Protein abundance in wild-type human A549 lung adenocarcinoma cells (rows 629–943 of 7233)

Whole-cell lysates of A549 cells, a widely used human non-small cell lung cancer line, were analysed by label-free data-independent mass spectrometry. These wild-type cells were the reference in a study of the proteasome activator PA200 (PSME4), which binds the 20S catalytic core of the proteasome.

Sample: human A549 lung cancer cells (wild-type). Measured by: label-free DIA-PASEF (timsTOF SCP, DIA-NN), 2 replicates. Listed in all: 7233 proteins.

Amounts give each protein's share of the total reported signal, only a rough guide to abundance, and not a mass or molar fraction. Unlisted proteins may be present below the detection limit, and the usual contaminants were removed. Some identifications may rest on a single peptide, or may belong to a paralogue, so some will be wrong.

STT3B (Dolichyl-diphosphooligosaccharide--protein glycosyltransferase subunit STT3B): 0.034%; NSUN2 (RNA cytosine C(5)-methyltransferase NSUN2): 0.034%; EIF3G (Eukaryotic translation initiation factor 3 subunit G): 0.034%; EIF3A (Eukaryotic translation initiation factor 3 subunit A): 0.034%; PPIG (Peptidyl-prolyl cis-trans isomerase G): 0.034%; AK2 (Adenylate kinase 2, mitochondrial): 0.034%; GRPEL1 (GrpE protein homolog 1, mitochondrial): 0.034%; AK1 (Adenylate kinase isoenzyme 1): 0.034%; PRMT5 (Protein arginine N-methyltransferase 5): 0.034%; SAR1A (Small COPII coat GTPase SAR1A): 0.034%; TRPM6 (Transient receptor potential cation channel subfamily M member 6): 0.034%.
EPHA2 (Ephrin type-A receptor 2): 0.034%; HDAC1 (Histone deacetylase 1): 0.034%; ST13P4 (Putative protein FAM10A4): 0.034%; LMAN1 (Protein ERGIC-53): 0.034%; COPE (Coatomer subunit epsilon): 0.034%; ACTR2 (Actin-related protein 2): 0.033%; RPS2 (Small ribosomal subunit protein uS5): 0.033%; PSMD12 (26S proteasome non-ATPase regulatory subunit 12): 0.033%; H2BC12L (Histone H2B type F-S): 0.033%; ARL8B (ADP-ribosylation factor-like protein 8B): 0.033%; MGST3 (Glutathione S-transferase 3, mitochondrial): 0.033%.
PARK7 (Parkinson disease protein 7): 0.033%; RNH1 (Ribonuclease inhibitor): 0.033%; CES1 (Liver carboxylesterase 1): 0.033%; PSME3 (Proteasome activator complex subunit 3): 0.033%; GRHPR (Glyoxylate reductase/hydroxypyruvate reductase): 0.033%; ST13 (Hsc70-interacting protein): 0.033%; H1-0 (Histone H1.0): 0.033%; PPP1CB (Serine/threonine-protein phosphatase PP1-beta catalytic subunit): 0.033%; AP2B1 (AP-2 complex subunit beta): 0.033%; NANS (N-acetylneuraminate-9-phosphate synthase): 0.033%; RPS5 (Small ribosomal subunit protein uS7): 0.033%.
SRSF2 (Serine/arginine-rich splicing factor 2): 0.033%; ROCK2 (Rho-associated protein kinase 2): 0.033%; SARNP (SAP domain-containing ribonucleoprotein): 0.033%; CNDP2 (Cytosolic non-specific dipeptidase): 0.033%; GALM (Galactose mutarotase): 0.033%; TPT1 (Translationally-controlled tumor protein): 0.033%; DCTPP1 (dCTP pyrophosphatase 1): 0.033%; ACO2 (Aconitate hydratase, mitochondrial): 0.033%; ZYX (Zyxin): 0.033%; EIF2S2 (Eukaryotic translation initiation factor 2 subunit 2): 0.033%; NIPSNAP1 (Protein NipSnap homolog 1): 0.033%.
CALD1 (Caldesmon): 0.033%; NIT2 (Omega-amidase NIT2): 0.032%; SQSTM1 (Sequestosome-1): 0.032%; HNRNPC (Heterogeneous nuclear ribonucleoproteins C1/C2): 0.032%; MTHFD2 (Bifunctional methylenetetrahydrofolate dehydrogenase/cyclohydrolase, mitochondrial): 0.032%; DNAJA1 (DnaJ homolog subfamily A member 1): 0.032%; TM9SF3 (Transmembrane 9 superfamily member 3): 0.032%; ABCF1 (ATP-binding cassette sub-family F member 1): 0.032%; SLC25A1 (Tricarboxylate transport protein, mitochondrial): 0.032%; HNRNPH3 (Heterogeneous nuclear ribonucleoprotein H3): 0.032%; DPP3 (Dipeptidyl peptidase 3): 0.032%.
COTL1 (Coactosin-like protein): 0.032%; CAPZA1 (F-actin-capping protein subunit alpha-1): 0.032%; FARSB (Phenylalanine--tRNA ligase beta subunit): 0.032%; SEC24C (Protein transport protein Sec24C): 0.032%; EIF3C (Eukaryotic translation initiation factor 3 subunit C): 0.032%; TMED7 (Transmembrane emp24 domain-containing protein 7): 0.032%; ITPR3 (Inositol 1,4,5-trisphosphate-gated calcium channel ITPR3): 0.032%; EIF3E (Eukaryotic translation initiation factor 3 subunit E): 0.032%; POLR2M (DNA-directed RNA polymerase II subunit GRINL1A): 0.032%; PMM2 (Phosphomannomutase 2): 0.032%; RAB6A (Ras-related protein Rab-6A): 0.032%.
SCAMP3 (Secretory carrier-associated membrane protein 3): 0.032%; RPL27A (Large ribosomal subunit protein uL15): 0.032%; PDLIM1 (PDZ and LIM domain protein 1): 0.032%; HNRNPDL (Heterogeneous nuclear ribonucleoprotein D-like): 0.032%; PSMC6 (26S proteasome regulatory subunit 10B): 0.032%; NUCB1 (Nucleobindin-1): 0.032%; SUCLG1 (Succinate--CoA ligase [ADP/GDP-forming] subunit alpha, mitochondrial): 0.031%; DDB1 (DNA damage-binding protein 1): 0.031%; COPG1 (Coatomer subunit gamma-1): 0.031%; WDR46 (WD repeat-containing protein 46): 0.031%; HNRNPD (Heterogeneous nuclear ribonucleoprotein D0): 0.031%.
C11orf68 (UPF0696 protein C11orf68): 0.031%; GNAS (Guanine nucleotide-binding protein G(s) subunit alpha isoforms XLas): 0.031%; GBE1 (1,4-alpha-glucan-branching enzyme): 0.031%; MAP1B (Microtubule-associated protein 1B): 0.031%; EIF4G1 (Eukaryotic translation initiation factor 4 gamma 1): 0.031%; DSP (Desmoplakin): 0.031%; CKAP4 (Cytoskeleton-associated protein 4): 0.031%; PSMB1 (Proteasome subunit beta type-1): 0.031%; PGM1 (Phosphoglucomutase-1): 0.031%; NDUFA10 (NADH dehydrogenase [ubiquinone] 1 alpha subcomplex subunit 10, mitochondrial): 0.031%; RUVBL2 (RuvB-like 2): 0.031%.
SMC1A (Structural maintenance of chromosomes protein 1A): 0.031%; CLPTM1 (Putative lipid scramblase CLPTM1): 0.031%; RUVBL1 (RuvB-like 1): 0.031%; FTH1 (Ferritin heavy chain): 0.031%; RAB2A (Ras-related protein Rab-2A): 0.031%; PDXK (Pyridoxal kinase): 0.031%; RPL36AL (Ribosomal protein eL42-like): 0.031%; CORO1B (Coronin-1B): 0.031%; LARS1 (Leucine--tRNA ligase, cytoplasmic): 0.031%; STX4 (Syntaxin-4): 0.031%; EML4 (Echinoderm microtubule-associated protein-like 4): 0.031%.
HSPBP1 (Hsp70-binding protein 1): 0.03%; ATP1A1 (Sodium/potassium-transporting ATPase subunit alpha-1): 0.03%; NCEH1 (Neutral cholesterol ester hydrolase 1): 0.03%; TCEA1 (Transcription elongation factor A protein 1): 0.03%; EIF4H (Eukaryotic translation initiation factor 4H): 0.03%; GCLC (Glutamate--cysteine ligase catalytic subunit): 0.03%; RNASE10 (Inactive ribonuclease-like protein 10): 0.03%; THOC7 (THO complex subunit 7): 0.03%; PPIL1 (Peptidyl-prolyl cis-trans isomerase-like 1): 0.03%; ME1 (NADP-dependent malic enzyme): 0.03%; AGPS (Alkyldihydroxyacetonephosphate synthase, peroxisomal): 0.03%.
PCYOX1 (Prenylcysteine oxidase 1): 0.03%; SDHA (Succinate dehydrogenase [ubiquinone] flavoprotein subunit, mitochondrial): 0.03%; PMPCA (Mitochondrial-processing peptidase subunit alpha): 0.03%; SRXN1 (Sulfiredoxin-1): 0.03%; ARPC4 (Actin-related protein 2/3 complex subunit 4): 0.03%; NAPA (Alpha-soluble NSF attachment protein): 0.03%; RDX (Radixin): 0.03%; FOXC2 (Forkhead box protein C2): 0.03%; NLN (Neurolysin, mitochondrial): 0.029%; XPO1 (Exportin-1): 0.029%; SFXN3 (Sideroflexin-3): 0.029%.
CEP290 (Centrosomal protein of 290 kDa): 0.029%; EDF1 (Endothelial differentiation-related factor 1): 0.029%; EEF1B2 (Elongation factor 1-beta): 0.029%; SNRPD3 (Small nuclear ribonucleoprotein Sm D3): 0.029%; IL1RL1 (Interleukin-1 receptor-like 1): 0.029%; ATP5MG (ATP synthase F(0) complex subunit g, mitochondrial): 0.029%; COPB1 (Coatomer subunit beta): 0.029%; MBOAT7 (Membrane-bound acylglycerophosphatidylinositol O-acyltransferase MBOAT7): 0.029%; ALDH2 (Aldehyde dehydrogenase, mitochondrial): 0.029%; MARS1 (Methionine--tRNA ligase, cytoplasmic): 0.029%; FUBP1 (Far upstream element-binding protein 1): 0.029%.
SETSIP (Protein SETSIP): 0.029%; KIF20B (Kinesin-like protein KIF20B): 0.029%; ARCN1 (Coatomer subunit delta): 0.029%; FLOT1 (Flotillin-1): 0.029%; RAB3B (Ras-related protein Rab-3B): 0.029%; PLEKHA5 (Pleckstrin homology domain-containing family A member 5): 0.029%; DDX1 (ATP-dependent RNA helicase DDX1): 0.029%; PTPA (Serine/threonine-protein phosphatase 2A activator): 0.029%; YKT6 (Synaptobrevin homolog YKT6): 0.029%; HYOU1 (Hypoxia up-regulated protein 1): 0.029%; NONO (Non-POU domain-containing octamer-binding protein): 0.029%.
ERGIC1 (Endoplasmic reticulum-Golgi intermediate compartment protein 1): 0.029%; EME1 (Structure-specific endonuclease subunit EME1): 0.029%; EIF3L (Eukaryotic translation initiation factor 3 subunit L): 0.029%; ACAT1 (Acetyl-CoA acetyltransferase, mitochondrial): 0.029%; ARMC8 (Armadillo repeat-containing protein 8): 0.029%; RPL23 (Large ribosomal subunit protein uL14): 0.029%; TFRC (Transferrin receptor protein 1): 0.029%; IPO5 (Importin-5): 0.029%; PGAM5 (Serine/threonine-protein phosphatase PGAM5, mitochondrial): 0.029%; ASPH (Aspartyl/asparaginyl beta-hydroxylase): 0.029%; GHITM (Growth hormone-inducible transmembrane protein): 0.029%.
PCBD1 (Pterin-4-alpha-carbinolamine dehydratase): 0.029%; C3 (Complement C3): 0.029%; SPR (Sepiapterin reductase): 0.028%; UBE2K (Ubiquitin-conjugating enzyme E2 K): 0.028%; CDC37 (Hsp90 co-chaperone Cdc37): 0.028%; TMED3 (Transmembrane emp24 domain-containing protein 3): 0.028%; PDHB (Pyruvate dehydrogenase E1 component subunit beta, mitochondrial): 0.028%; MAGOH (Protein mago nashi homolog): 0.028%; SLC25A11 (Mitochondrial 2-oxoglutarate/malate carrier protein): 0.028%; RBM3 (RNA-binding protein 3): 0.028%; MTCH2 (Mitochondrial carrier homolog 2): 0.028%.
SERPINE1 (Plasminogen activator inhibitor 1): 0.028%; KRT19 (Keratin, type I cytoskeletal 19): 0.028%; LARP4B (La-related protein 4B): 0.028%; HTATIP2 (Protein HTATIP2): 0.028%; GET3 (ATPase GET3): 0.028%; CDK13 (Cyclin-dependent kinase 13): 0.028%; FECH (Ferrochelatase, mitochondrial): 0.028%; SUCLG2 (Succinate--CoA ligase [GDP-forming] subunit beta, mitochondrial): 0.028%; SRSF7 (Serine/arginine-rich splicing factor 7): 0.028%; ARF4 (ADP-ribosylation factor 4): 0.028%; NAXE (NAD(P)H-hydrate epimerase): 0.028%.
LACTB2 (Endoribonuclease LACTB2): 0.028%; EIF4E (Eukaryotic translation initiation factor 4E): 0.028%; HCCS (Holocytochrome c-type synthase): 0.028%; ZNF227 (Zinc finger protein 227): 0.028%; GNAT3 (Guanine nucleotide-binding protein G(t) subunit alpha-3): 0.028%; UBXN1 (UBX domain-containing protein 1): 0.028%; TXLNA (Alpha-taxilin): 0.028%; CLIC4 (Chloride intracellular channel protein 4): 0.028%; MAPRE1 (Microtubule-associated protein RP/EB family member 1): 0.028%; RPS24 (Small ribosomal subunit protein eS24): 0.028%; NIBAN2 (Protein Niban 2): 0.028%.
RCC1 (Regulator of chromosome condensation): 0.028%; STT3A (Dolichyl-diphosphooligosaccharide--protein glycosyltransferase subunit STT3A): 0.028%; MISP (Mitotic interactor and substrate of PLK1): 0.028%; PSMC5 (26S proteasome regulatory subunit 8): 0.028%; APOE (Apolipoprotein E): 0.028%; RPL30 (Large ribosomal subunit protein eL30): 0.028%; CRIP1 (Cysteine-rich protein 1): 0.027%; SEPTIN2 (Septin-2): 0.027%; EIF3J (Eukaryotic translation initiation factor 3 subunit J): 0.027%; TUBA3C (Tubulin alpha-3C chain): 0.027%; GCLM (Glutamate--cysteine ligase regulatory subunit): 0.027%.
VAPB (Vesicle-associated membrane protein-associated protein B/C): 0.027%; CAD (Multifunctional protein CAD): 0.027%; PSPH (Phosphoserine phosphatase): 0.027%; PIK3C3 (Phosphatidylinositol 3-kinase catalytic subunit type 3): 0.027%; MRPL47 (Large ribosomal subunit protein uL29m): 0.027%; BZW1 (eIF5-mimic protein 2): 0.027%; PGRMC2 (Membrane-associated progesterone receptor component 2): 0.027%; NUDT5 (ADP-sugar pyrophosphatase): 0.027%; PCK2 (Phosphoenolpyruvate carboxykinase [GTP], mitochondrial): 0.027%; CD151 (CD151 antigen): 0.027%; CSE1L (Exportin-2): 0.027%.
RAB21 (Ras-related protein Rab-21): 0.027%; TXNL1 (Thioredoxin-like protein 1): 0.027%; SLC25A4 (ADP/ATP translocase 1): 0.027%; SNRNP70 (U1 small nuclear ribonucleoprotein 70 kDa): 0.027%; ACSL4 (Long-chain-fatty-acid--CoA ligase 4): 0.027%; METAP2 (Methionine aminopeptidase 2): 0.027%; GPRC5A (Retinoic acid-induced protein 3): 0.027%; DENR (Density-regulated protein): 0.027%; RARS1 (Arginine--tRNA ligase, cytoplasmic): 0.027%; HIBADH (3-hydroxyisobutyrate dehydrogenase, mitochondrial): 0.027%; PCMT1 (Protein-L-isoaspartate(D-aspartate) O-methyltransferase): 0.027%.
ADK (Adenosine kinase): 0.027%; SURF4 (Surfeit locus protein 4): 0.027%; NDUFA9 (NADH dehydrogenase [ubiquinone] 1 alpha subcomplex subunit 9, mitochondrial): 0.027%; TSNAX (Translin-associated protein X): 0.027%; BUB3 (Mitotic checkpoint protein BUB3): 0.027%; ACSL3 (Fatty acid CoA ligase Acsl3): 0.026%; TIPRL (TIP41-like protein): 0.026%; CLTB (Clathrin light chain B): 0.026%; ASNS (Asparagine synthetase [glutamine-hydrolyzing]): 0.026%; PPP2R2C (Serine/threonine-protein phosphatase 2A 55 kDa regulatory subunit B gamma isoform): 0.026%; RIOK2 (Serine/threonine-protein kinase RIO2): 0.026%.
HAGH (Hydroxyacylglutathione hydrolase, mitochondrial): 0.026%; HNRNPM (Heterogeneous nuclear ribonucleoprotein M): 0.026%; MGST2 (Microsomal glutathione S-transferase 2): 0.026%; RPS17 (Small ribosomal subunit protein eS17): 0.026%; DHX9 (ATP-dependent RNA helicase A): 0.026%; PITRM1 (Presequence protease, mitochondrial): 0.026%; EIF3I (Eukaryotic translation initiation factor 3 subunit I): 0.026%; CALU (Calumenin): 0.026%; COA3 (Cytochrome c oxidase assembly factor 3 homolog, mitochondrial): 0.026%; PDIA6 (Protein disulfide-isomerase A6): 0.026%; CISD1 (CDGSH iron-sulfur domain-containing protein 1): 0.026%.
ACTR1A (Alpha-centractin): 0.026%; MYO1B (Unconventional myosin-Ib): 0.026%; GNB1 (Guanine nucleotide-binding protein G(I)/G(S)/G(T) subunit beta-1): 0.026%; TUBB2A (Tubulin beta-2A chain): 0.026%; ARPC1B (Actin-related protein 2/3 complex subunit 1B): 0.026%; TUBB4A (Tubulin beta-4A chain): 0.026%; FXR1 (RNA-binding protein FXR1): 0.026%; MAP2K1 (Dual specificity mitogen-activated protein kinase kinase 1): 0.026%; ENO3 (Beta-enolase): 0.026%; PPP1CA (Serine/threonine-protein phosphatase PP1-alpha catalytic subunit): 0.026%; NDUFA8 (NADH dehydrogenase [ubiquinone] 1 alpha subcomplex subunit 8): 0.026%.
SSR4 (Translocon-associated protein subunit delta): 0.026%; SLC25A12 (Electrogenic aspartate/glutamate antiporter SLC25A12, mitochondrial): 0.026%; CCDC124 (Coiled-coil domain-containing protein 124): 0.026%; GART (Trifunctional purine biosynthetic protein adenosine-3): 0.026%; NDUFS1 (NADH-ubiquinone oxidoreductase 75 kDa subunit, mitochondrial): 0.026%; PPM1G (Protein phosphatase 1G): 0.026%; RAP1B (Ras-related protein Rap-1b): 0.026%; KIF5A (Kinesin heavy chain isoform 5A): 0.026%; NHERF1 (Na(+)/H(+) exchange regulatory cofactor NHE-RF1): 0.026%; ATP2B1 (Plasma membrane calcium-transporting ATPase 1): 0.026%; MRRF (Ribosome-recycling factor, mitochondrial): 0.026%.
NMT1 (Glycylpeptide N-tetradecanoyltransferase 1): 0.026%; ERO1A (ERO1-like protein alpha): 0.026%; HPCA (Neuron-specific calcium-binding protein hippocalcin): 0.026%; PICALM (Phosphatidylinositol-binding clathrin assembly protein): 0.026%; ARF5 (ADP-ribosylation factor 5): 0.026%; PSME2 (Proteasome activator complex subunit 2): 0.026%; PSMF1 (Proteasome inhibitor PI31 subunit): 0.025%; COPA (Coatomer subunit alpha): 0.025%; RB1CC1 (RB1-inducible coiled-coil protein 1): 0.025%; DHX15 (ATP-dependent RNA helicase DHX15): 0.025%; ITGB5 (Integrin beta-5): 0.025%.
ATP6V1B2 (V-type proton ATPase subunit B, brain isoform): 0.025%; CSNK2A1 (Casein kinase II subunit alpha): 0.025%; IRF3 (Interferon regulatory factor 3): 0.025%; TWF1 (Twinfilin-1): 0.025%; SH3BGRL (Adapter SH3BGRL): 0.025%; RANBP1 (Ran-specific GTPase-activating protein): 0.025%; POR (NADPH--cytochrome P450 reductase): 0.025%; RAB5A (Ras-related protein Rab-5A): 0.025%; KIF5B (Kinesin-1 heavy chain): 0.025%; EIF1B (Eukaryotic translation initiation factor 1b): 0.025%; RLIG1 (RNA ligase 1): 0.025%.
ARHGAP1 (Rho GTPase-activating protein 1): 0.025%; HACD3 (Very-long-chain (3R)-3-hydroxyacyl-CoA dehydratase 3): 0.025%; PLPBP (Pyridoxal phosphate homeostasis protein): 0.025%; MGAT1 (Alpha-1,3-mannosyl-glycoprotein 2-beta-N-acetylglucosaminyltransferase): 0.025%; TAGLN (Transgelin): 0.025%; LUC7L2 (Putative RNA-binding protein Luc7-like 2): 0.025%; EPS8L2 (Epidermal growth factor receptor kinase substrate 8-like protein 2): 0.025%; SRI (Sorcin): 0.025%; KMT2B (Histone-lysine N-methyltransferase 2B): 0.025%, found in 1 of 2; IARS1 (Isoleucine--tRNA ligase, cytoplasmic): 0.025%; RBSN (Rabenosyn-5): 0.025%.
EIF5 (Eukaryotic translation initiation factor 5): 0.025%; DPYSL5 (Dihydropyrimidinase-related protein 5): 0.024%; ADH5 (Alcohol dehydrogenase class-3): 0.024%; VPS13D (Intermembrane lipid transfer protein VPS13D): 0.024%; KPNA6 (Importin subunit alpha-7): 0.024%; SOD2 (Superoxide dismutase [Mn], mitochondrial): 0.024%; MAT2B (Methionine adenosyltransferase 2 subunit beta): 0.024%; SCRN1 (Secernin-1): 0.024%; PIN4 (Peptidyl-prolyl cis-trans isomerase NIMA-interacting 4): 0.024%; DHX30 (ATP-dependent RNA helicase DHX30): 0.024%; EIF3B (Eukaryotic translation initiation factor 3 subunit B): 0.024%.
RAB18 (Ras-related protein Rab-18): 0.024%; FKBP1A (Peptidyl-prolyl cis-trans isomerase FKBP1A): 0.024%; CCDC88C (Protein Daple): 0.024%, found in 1 of 2; COPB2 (Coatomer subunit beta'): 0.024%; AK4 (Adenylate kinase 4, mitochondrial): 0.024%; PPIF (Peptidyl-prolyl cis-trans isomerase F, mitochondrial): 0.024%; SFPQ (Splicing factor, proline- and glutamine-rich): 0.024%.